# N-Acetylhistidine

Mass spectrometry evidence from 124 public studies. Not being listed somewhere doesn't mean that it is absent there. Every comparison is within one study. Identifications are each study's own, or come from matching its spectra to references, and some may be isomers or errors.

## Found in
- blood plasma (Homo sapiens)	14 studies
- blood serum (Mus musculus)	10 studies
- urine (Homo sapiens)	7 studies
- blood serum (Homo sapiens)	7 studies
- feces (Homo sapiens)	6 studies
- blood plasma (Mus musculus)	6 studies
- liver (Mus musculus)	6 studies
- cecal contents (Mus musculus)	6 studies
- feces (Mus musculus)	5 studies
- feces (microbial community with Homo sapiens)	3 studies
- whole animal (Caenorhabditis elegans)	2 studies
- A549 cells (Homo sapiens)	2 studies
- stool (Homo sapiens)	2 studies
- small intestine contents (Mus musculus)	2 studies
- cecum (Mus musculus)	2 studies
- kidney (Mus musculus)	2 studies
- colon contents (Mus musculus)	2 studies
- liver (Rattus norvegicus)	2 studies
- hippocampus (Rattus norvegicus)	2 studies
- cultured cells (Bacteroides thetaiotaomicron)	1 study
- beef (Bos taurus)	1 study
- ground meat (Bos taurus)	1 study
- whole worm (Caenorhabditis elegans)	1 study
- whole organism (Caenorhabditis elegans)	1 study
- blood serum (Canis lupus familiaris)	1 study
- MDCK cells (Canis lupus familiaris)	1 study
- head (Drosophila melanogaster)	1 study
- cultured cells (Eggerthella lenta)	1 study
- cultured cells (Fusobacterium nucleatum)	1 study
- edible part (Glycine max)	1 study
- latex (Hevea brasiliensis)	1 study
- infant stool (Homo sapiens)	1 study
- A549 cells (Homo sapiens with Rickettsia parkeri)	1 study
- tibia (Homo sapiens)	1 study
- meconium (Homo sapiens)	1 study
- sputum (Homo sapiens)	1 study
- blood serum (Homo sapiens with Plasmodium falciparum)	1 study
- liver (Homo sapiens)	1 study
- jejunum lumen (Homo sapiens)	1 study
- HK-2 cells (Homo sapiens)	1 study
- 786-O cells (Homo sapiens)	1 study
- 786-M1A cells (Homo sapiens)	1 study
- 786-M2A cells (Homo sapiens)	1 study
- intestinal lumen (Homo sapiens)	1 study
- fallopian tube epithelial cells (Homo sapiens)	1 study
- ovarian cancer cells (Homo sapiens)	1 study
- cerebrospinal fluid (Homo sapiens)	1 study
- lymphoblastoid cells (Homo sapiens)	1 study
- vitreous humor (Homo sapiens)	1 study
- IMR-90 cells (Homo sapiens)	1 study
- clear cell renal cell carcinoma (Homo sapiens)	1 study
- kidney (Homo sapiens)	1 study
- cecal contents (Mesocricetus auratus)	1 study
- gut (Mus musculus)	1 study
- duodenum content (Mus musculus)	1 study
- small intestinal content (Mus musculus)	1 study
- feces (Mus musculus with Bacteroides acidifaciens)	1 study
- feces (Mus musculus with Clostridia)	1 study
- feces (Mus musculus with Escherichia coli)	1 study
- cecal contents (Mus musculus with Clostridioides difficile)	1 study
- brain (Mus musculus)	1 study
- blood plasma (Mus musculus with Plasmodium chabaudi)	1 study
- hippocampus (Mus musculus)	1 study
- hypothalamus (Mus musculus)	1 study
- medulla (Mus musculus)	1 study
- midbrain (Mus musculus)	1 study
- olfactory bulb (Mus musculus)	1 study
- pons (Mus musculus)	1 study
- thalamus (Mus musculus)	1 study
- basal ganglia (Mus musculus)	1 study
- lung (Mus musculus)	1 study
- skeletal muscle (tibialis anterior) (Mus musculus)	1 study
- skeletal muscle (upper arm) (Mus musculus)	1 study
- cecum (Mus musculus with Escherichia coli)	1 study
- cecum (Mus musculus with microbial community)	1 study
- intestinal epithelial cells (Mus musculus)	1 study
- Fh1fl/fl cells (Mus musculus)	1 study
- Fh1-/- cells (Mus musculus)	1 study
- kidney epithelial cells (Mus musculus)	1 study
- mesenchymal stem cells (Mus musculus)	1 study
- cecal contents (Mus musculus with Eggerthella lenta)	1 study
- large intestine contents (Mus musculus)	1 study
- large intestine contents (Mus musculus with Eggerthella lenta)	1 study
- small intestine contents (Mus musculus with Eggerthella lenta)	1 study
- heart (Mus musculus)	1 study
- colon mucosa (Mus musculus)	1 study
- stomach contents (Mus musculus)	1 study
- proximal small intestine contents (Mus musculus)	1 study
- mid small intestine contents (Mus musculus)	1 study
- distal small intestine contents (Mus musculus)	1 study
- feces (Mus musculus with Limosilactobacillus reuteri)	1 study
- Pfa1 cells (Mus musculus)	1 study
- cerebral cortex (Mus musculus)	1 study
- 3T3-L1 cells (Mus musculus)	1 study
- small cell lung cancer cells (Mus musculus)	1 study
- edible part (Musa acuminata)	1 study
- edible part (Ocimum basilicum)	1 study
- mixed tissues (Oryza sativa)	1 study
- rumen fluid (Ovis aries)	1 study
- edible part (Phaseolus vulgaris)	1 study
- fruit (Phoenix dactylifera)	1 study
- cortex (Rattus norvegicus)	1 study
- hypothalamus (Rattus norvegicus)	1 study
- heart (Rattus norvegicus)	1 study
- kidney (Rattus norvegicus)	1 study
- spleen (Rattus norvegicus)	1 study
- ovary (Rattus norvegicus)	1 study
- lung (Rattus norvegicus)	1 study
- white adipose tissue (Rattus norvegicus)	1 study
- vena cava (Rattus norvegicus)	1 study
- urine (Rattus norvegicus)	1 study
- blood plasma (Rattus norvegicus)	1 study
- cultured cells (Saccharomyces cerevisiae)	1 study
- cultured cells (Schizosaccharomyces pombe)	1 study
- edible part (Solanum tuberosum)	1 study
- midgut contents (Spodoptera frugiperda)	1 study
- cultured cells (Trypanosoma brucei brucei)	1 study
- cultured cells (Veillonella parvula)	1 study
- cultured cells (Vibrio cholerae)	1 study
- small intestine contents (microbial community with Mus musculus)	1 study
- cecal contents (microbial community with Mus musculus)	1 study
- cereal vinegar sediment (microbial community)	1 study
- feces (microbial community with Mus musculus)	1 study
- cooked pork (food metagenome)	1 study

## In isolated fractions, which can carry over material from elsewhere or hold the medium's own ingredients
- cultured cells, culture medium (Eggerthella lenta)	1 study
- heart interstitial fluid, interstitial fluid (Mus musculus)	1 study
- kidney interstitial fluid, interstitial fluid (Mus musculus)	1 study
- liver interstitial fluid, interstitial fluid (Mus musculus)	1 study
- lung interstitial fluid, interstitial fluid (Mus musculus)	1 study
- mesenchymal stem cells, cytosol (Mus musculus)	1 study
- mesenchymal stem cells, mitochondria (Mus musculus)	1 study
- brain, tissue homogenate supernatant (Mus musculus with Staphylococcus aureus)	1 study
- galea, tissue homogenate supernatant (Mus musculus with Staphylococcus aureus)	1 study
- periprosthetic tissue, tissue homogenate supernatant (Mus musculus with Staphylococcus aureus)	1 study
- cultured cells, culture medium (Veillonella parvula)	1 study
- stromatolite barrage pool water, dissolved organic matter (microbial community)	1 study

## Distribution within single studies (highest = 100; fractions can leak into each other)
- Mus musculus: cerebral cortex 100, olfactory bulb 96, basal ganglia 95, hippocampus 92, down to medulla 23
- Mus musculus: liver 100, kidney 15, lung 5, heart 2
- Mus musculus: liver interstitial fluid interstitial fluid 100, kidney interstitial fluid interstitial fluid 32, lung interstitial fluid interstitial fluid 12, heart interstitial fluid interstitial fluid 6

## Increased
- STZ plus high-fat diet (STAM) vs control at 7 weeks of age — serum of male C57BL/6 STAM-model mice at 7 weeks of age — 1.9× (n=5)
- STZ plus high-fat diet (STAM) vs control at 10 weeks of age — serum of male C57BL/6 STAM-model mice at 10 weeks of age — 1.8× (n=5)
- bleomycin (2 weeks) vs saline — bronchoalveolar lavage fluid of adult male C57BL/6 mice — 1.7× (n=6)
- streptomycin treatment vs untreated — cecal contents of adult C57BL/6 mice — 5.4× (n=4)
- DSS colitis (1.5% DSS for 5 days) vs control — cecal contents of C57BL/6 mice — 4.7× (n=5)
- fiber-rich vs fiber-free diet, both germ-free — cecal contents of germ-free BALB/c mice — 2× (n=4)
- fiber-rich vs fiber-free diet, both colonized with 14SM — cecal contents of BALB/c mice colonized with a 14-member synthetic human gut microbiota — 1.6× (n=4)
- lactate plus nitrate vs nitrate alone — Veillonella parvula cells grown anaerobically in SK medium — 2.3× (n=3)
- lactate plus nitrate vs nitrate alone — spent culture medium of Veillonella parvula grown anaerobically in SK medium — 1.7× (n=3)
- 48 h vs 6 h of growth in BHI-R medium — anaerobic liquid cultures of Eggerthella lenta (cells and medium) — 2.6× (n=3)
- 48 h vs 6 h of growth in CHG-R medium — anaerobic liquid cultures of Eggerthella lenta (cells and medium) — 2.8× (n=3)
- 48 h vs 6 h of growth in Gifu-R medium — anaerobic liquid cultures of Eggerthella lenta (cells and medium) — 1.5× (n=3)
- specific pathogen free microbiota vs germ-free — feces of adult male C57BL/6 mice — 25× (n=6)
- Dars2 knockout vs control, both Dars2 fl/fl mice given tamoxifen — intestinal epithelial cells from the proximal small intestine of adult Dars2 fl/fl mice — 2.3× (n=8)
- intermittent fasting vs ad libitum feeding, in wild-type mice — liver of adult mice — 1.9× (n=4)
- ASCL1-high neuroendocrine floaters vs ASCL1-low non-neuroendocrine stickers — small cell lung cancer cells derived from Rb1/Trp53 floxed (RP) mouse tumours — 4.5× (n=10)

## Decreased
- 786-O ccRCC cells vs HK2 renal epithelial cells — human 786-O clear cell renal carcinoma cells cultured in Plasmax with 2.5% FBS vs human HK2 renal proximal tubule epithelial cells cultured in Plasmax with 2.5% FBS — 1.6× (n=12)
- high-dose glucagon infusion 71 h vs before infusion — blood plasma of healthy adults with overweight or obesity — 1.6× (n=10)
- 30 h after C. difficile challenge vs before challenge — cecal content of cefoperazone-treated adult C57BL/6 mice — 2.5× (n=7)
- 4 °C vs 22 °C ambient temperature for 7 days — cecal contents of Syrian hamsters — 2.2× (n=10)
- 14SM colonization vs germ-free, both on fiber-free diet — cecal contents of BALB/c mice colonized with a 14-member synthetic human gut microbiota vs cecal contents of germ-free BALB/c mice — 4.9× (n=4)
- 14SM colonization vs germ-free, both on fiber-rich diet — cecal contents of BALB/c mice colonized with a 14-member synthetic human gut microbiota vs cecal contents of germ-free BALB/c mice — 6.1× (n=4)
- 16 weeks vs 3 weeks old — cerebral cortex of male and female C57BL/6NCrl mice — 1.5× (n=16)
- MIPS15 (1 µM, 5 h) vs DMSO — cultured bloodstream-form Trypanosoma brucei brucei strain 427 cells — 2× (n=4)
- 48 h vs 6 h of growth in CHG medium — anaerobic liquid cultures of Fusobacterium nucleatum (cells and medium) — 48× (n=3)
- 48 h vs 6 h of growth in Gifu medium — anaerobic liquid cultures of Fusobacterium nucleatum (cells and medium) — 26× (n=3)
- 48 h vs 6 h of growth in Mega medium — anaerobic liquid cultures of Fusobacterium nucleatum (cells and medium) — 45× (n=3)
- age 2 months vs birth — feces of infants and young children — 2.7× (n=40)
- age 6 months vs birth — feces of infants and young children — 3.8× (n=40)
- age 24 months vs birth — feces of infants and young children — 4.5× (n=40)
- glial Ak1 knockdown vs control — heads of adult Drosophila melanogaster — 2.3× (n=3)
- hypoxia vs normoxia — bone marrow mesenchymal stem cells from mouse, commercially obtained, cultured — 3.8× (n=4)
- hypoxia vs normoxia — cytosolic fraction of mouse bone marrow mesenchymal stem cells, cultured — 1.8× (n=4)
- hypoxia vs normoxia — mitochondrial fraction of mouse bone marrow mesenchymal stem cells, cultured — 2.6× (n=4)
- day 14 vs day 3 post-infection — periprosthetic tissue homogenate supernatant from C57BL/6J mice with S. aureus prosthetic joint infection — 1.5× (n=5)
- 4-day vegetarian diet vs habitual omnivorous diet — urine of healthy omnivorous adult women — 1.8× (n=35)

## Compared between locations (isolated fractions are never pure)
- kidney vs heart — Mus musculus — 6.1× higher (n=8)
- kidney vs heart interstitial fluid — Mus musculus interstitial fluid — 4.1× higher (n=8)
- liver vs heart — Mus musculus — 47× higher (n=8)
- liver vs heart interstitial fluid — Mus musculus interstitial fluid — 13× higher (n=8)
- lung vs heart — Mus musculus — 2.7× higher (n=7)
- lung vs heart interstitial fluid — Mus musculus interstitial fluid — 2.7× higher (n=8)